ruvB – Holliday junction branch migration complex subunit RuvB in Bacillus subtilis [O32055]

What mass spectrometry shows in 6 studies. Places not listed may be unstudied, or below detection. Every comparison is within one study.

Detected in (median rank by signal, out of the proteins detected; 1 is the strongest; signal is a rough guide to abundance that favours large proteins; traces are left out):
• spores; #880 of 1800 (1 study)
• cultured cells; #920 of 1700 (4 studies, 440 to 1200)
• pellicle biofilm; #1500 of 2500 (1 study)

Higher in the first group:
• ymcA deletion vs (p)ppGpp0 parent, late exponential phase — Bacillus subtilis 168 cells grown in LB — 1.8x (n=4)
• 20 h vs 8 h of biofilm growth — pellicle biofilm of Bacillus subtilis NCIB 3610 — 1.8x (n=3)
• 32 h vs 8 h of biofilm growth — pellicle biofilm of Bacillus subtilis NCIB 3610 — 2.2x (n=3)